KCNAB2 (Voltage-gated potassium channel subunit beta-2), Bos taurus

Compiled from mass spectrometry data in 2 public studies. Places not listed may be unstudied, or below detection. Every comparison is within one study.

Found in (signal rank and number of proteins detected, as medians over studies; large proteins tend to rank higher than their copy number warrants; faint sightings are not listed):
  cerebral cortex; no. 730 of 1200 (1 study)
  MDBK cells (Bos taurus with Caprine alphaherpesvirus 1); no. 2100 of 3100 (1 study)
  MDBK cells; no. 2200 of 3100 (1 study)